Fs(2)Ket (Importin subunit beta), Drosophila melanogaster [O18388]

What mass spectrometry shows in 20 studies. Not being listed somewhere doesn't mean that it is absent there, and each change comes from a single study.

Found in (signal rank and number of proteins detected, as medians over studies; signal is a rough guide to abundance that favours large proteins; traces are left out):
- preblastoderm embryo extract: rank 59 of 2500 (1 study)
- testis: rank 470 of 5700 (1 study)
- S2R+ cells: rank 520 of 4200 (1 study)
- embryo: rank 430 of 1600 (1 study)
- midgut: rank 530 of 1900 (2 studies, 490 to 580)
- S2 cells: rank 650 of 1400 (1 study)
- prepupa: rank 1500 of 6900 (1 study)
- trachea: rank 490 of 700 (1 study)
- S2 cells (Drosophila melanogaster with Cricket paralysis virus): rank 690 of 1400 (1 study)
- whole body: rank 1500 of 4900 (2 studies, 920 to 2000)
- flight muscle: rank 1200 of 2200 (1 study)
- larva: rank 1800 of 5100 (2 studies, 1700 to 2000)
- head: rank 2000 of 5300 (3 studies, 1900 to 2100)

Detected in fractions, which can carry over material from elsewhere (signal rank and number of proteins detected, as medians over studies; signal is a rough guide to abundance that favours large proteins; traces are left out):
- Kc167 cells, nucleus: rank 110 of 3600 (1 study)
- embryo, nucleus: rank 140 of 3600 (1 study)
- S2 cells, lipid droplets: rank 490 of 4100 (1 study)
- embryo, nuclear matrix: rank 340 of 1300 (1 study)
- L2-4 cells, soluble nuclear extract: rank 770 of 3800 (1 study)
- L2-4 cells, chromatin: rank 780 of 3400 (1 study)
- L2-4 cells, cytoplasm: rank 860 of 3300 (1 study)
- L2-4 cells, membranes: rank 1100 of 3900 (1 study)

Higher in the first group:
- P. entomophila infection (6 h) vs uninfected [dissected guts of adult male Drosophila melanogaster]: 1.5× (n=5)
- P. entomophila infection (16 h) vs uninfected [dissected guts of adult male Drosophila melanogaster]: 1.6× (n=5)
- P. entomophila infection (16 h) vs uninfected [dissected guts of adult female Drosophila melanogaster]: 2× (n=5)